Title: Elongation factor G, chloroplastic (CPEFG) in Arabidopsis thaliana

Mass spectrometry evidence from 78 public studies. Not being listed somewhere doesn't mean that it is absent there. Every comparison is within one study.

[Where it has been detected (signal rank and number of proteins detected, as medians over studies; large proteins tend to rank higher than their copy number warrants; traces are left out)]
- shoot	no. 160 of 4400 (5 studies, 120 to 360)
- seedling (Arabidopsis thaliana with Actinacidiphila bryophytorum)	no. 120 of 2400 (1 study)
- seedling (Arabidopsis thaliana with Actinacidiphila cocklensis)	no. 120 of 2400 (1 study)
- rosette	no. 130 of 2500 (5 studies, 74 to 290)
- leaf epidermis (Arabidopsis thaliana with Fusarium graminearum)	no. 160 of 3600 (1 study)
- leaf epidermis	no. 170 of 3700 (1 study)
- seedling	no. 180 of 3800 (21 studies, middle half 98 to 260)
- whole plant	no. 240 of 4600 (5 studies, 160 to 1400)
- leaf	no. 210 of 2100 (17 studies, middle half 81 to 270)
- cell suspension culture	no. 1100 of 4800 (1 study)
- cultured cells	no. 900 of 3100 (2 studies, 540 to 1300)
- seed	no. 1800 of 7800 (1 study)
- root	no. 2000 of 5700 (6 studies, 700 to 2600)
- mature pollen	no. 1600 of 3700 (1 study)
- dry seed	no. 1700 of 2800 (1 study)

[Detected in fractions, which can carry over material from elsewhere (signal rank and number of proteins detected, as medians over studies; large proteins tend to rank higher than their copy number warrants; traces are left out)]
- cotyledon, soluble fraction	no. 48 of 1800 (1 study)
- leaf, chloroplasts	no. 64 of 1400 (1 study)
- leaf, ammonium sulfate fraction	no. 78 of 1300 (1 study)
- chloroplasts	no. 330 of 3700 (1 study)
- leaf apoplast, apoplastic fluid	no. 340 of 1800 (1 study)
- leaf, membranes	no. 370 of 2000 (2 studies, 210 to 540)
- leaf, apoplastic fluid	no. 300 of 1300 (1 study)
- leaf nuclei, nuclear extract	no. 360 of 1600 (1 study)
- leaf, thylakoid membranes	no. 420 of 2000 (1 study)
- leaf, cell wall	no. 560 of 2300 (1 study)
- cell suspension culture, soluble fraction	no. 920 of 6000 (1 study)
- leaf apoplast, apoplastic fluid (Arabidopsis thaliana with Albugo candida)	no. 540 of 2000 (1 study)
- leaf apoplast, apoplastic fluid (Arabidopsis thaliana with Albugo laibachii)	no. 560 of 2000 (1 study)
- hypocotyl, cytosol	no. 830 of 2900 (1 study)

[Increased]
- apoplastic cell wall-associated proteins extracted with CaCl2 from rosettes of Arabidopsis thaliana accession Col-0 | cold acclimation vs non-acclimated | 1.6× (n=4)
- seeds of Arabidopsis thaliana Col-0 | 48 h vs 26 h after imbibition | 5.9× (n=3)
- seeds of Arabidopsis thaliana Col-0 | 72 h vs 48 h after imbibition | 5.4× (n=3)
- seedlings of Arabidopsis thaliana Col-0 | clpc1 mutant vs wild type | 2× (n=3)
- seedlings of Arabidopsis thaliana Col-0 | gun1-101 clpc1 double mutant (20 days) vs wild type (11 days) | 1.5× (n=3)
- whole seedlings of Arabidopsis thaliana Col-0 grown 3 days in the dark | 8 h white light vs 0 h (etiolated) | 1.8× (n=3)
- whole seedlings of Arabidopsis thaliana Col-0 grown 3 days in the dark | 12 h white light vs 0 h (etiolated) | 2.4× (n=3)
- whole seedlings of Arabidopsis thaliana Col-0 grown 3 days in the dark | 24 h white light vs 0 h (etiolated) | 6.2× (n=3)
- whole seedlings of Arabidopsis thaliana Col-0 grown 3 days in the dark | 48 h white light vs 0 h (etiolated) | 8.6× (n=3); this study has 2 more such comparisons
- Arabidopsis thaliana cell suspension cultures | light-grown vs dark-grown | 1.9× (n=4)

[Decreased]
- rosette leaves of hydroponically grown Arabidopsis thaliana Col-0 plants | simultaneous copper and iron deficiency vs control | 1.6× (n=4)
- seeds of Arabidopsis thaliana accession Cvi-0 vs seeds of Arabidopsis thaliana accession Col-0 | Cvi-0 vs Col-0, imbibed seeds, monosomal fraction | 3.5× (n=3)
- seeds of Arabidopsis thaliana accession Cvi-0 vs seeds of Arabidopsis thaliana accession Col-0 | Cvi-0 vs Col-0, imbibed seeds, polysomal fraction | 3.1× (n=3)
- seedlings of Arabidopsis thaliana Col-0 | 150 mM NaCl for 2 days vs untreated, in Col-0 | 1.6× (n=3)
- 6-day-old Arabidopsis thaliana Col-0 seedlings | lincomycin vs untreated, in Col-0 | 2.9× (n=3)
- 6-day-old Arabidopsis thaliana gun1-102 mutant seedlings | lincomycin vs untreated, in gun1-102 mutant | 2.6× (n=3)
- whole Arabidopsis thaliana plants | var1-1 mutant vs wild type, under cold stress at 12 °C | 1.9× (n=3)
- Arabidopsis thaliana Col-0 plants | nitrogen starvation vs control with nitrogen | 2.7× (n=4)
- Arabidopsis thaliana plants | carbon starvation vs control with carbon, in atg5 knockout | 2.3× (n=4)
- Arabidopsis thaliana plants | nitrogen starvation vs control with nitrogen, in atg5 knockout | 3.4× (n=4)
- Arabidopsis thaliana plants | nitrogen starvation vs control with nitrogen, in atg7 knockout | 3.8× (n=4)
- Arabidopsis thaliana plants | nitrogen starvation vs control with nitrogen, in atg8 nine-gene mutant | 3.5× (n=4)

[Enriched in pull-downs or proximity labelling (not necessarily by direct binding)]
- oligo(dT) RNA interactome capture pull-downs from leaves of mature Arabidopsis thaliana Col-0 plants | UV crosslinked vs non-crosslinked oligo(dT) capture | 84× (n=4)
- anti-GFP pull-downs from three-week-old Arabidopsis thaliana plants | SWP73A-YFP pull-down vs YFP-only control | 9.3× (n=6)
- anti-GFP pull-downs from three-week-old Arabidopsis thaliana plants | SWP73B-YFP pull-down vs YFP-only control | 9.8× (n=6)
- anti-GFP pull-downs from three-week-old Arabidopsis thaliana plants | SWI3D-YFP pull-down vs YFP-only control | 2.5× (n=3)
- streptavidin pull-downs of biotinylated proteins from Arabidopsis thaliana seedlings | Turbo-FMT pull-down vs Turbo-YFP pull-down | 2.3× (n=3)
- streptavidin pull-downs from Arabidopsis thaliana seedlings expressing RGA-TurboID vs streptavidin pull-downs from Arabidopsis thaliana seedlings expressing GFP-TurboID | RGA-TurboID pull-down vs GFP-TurboID control | 2.9× (n=3)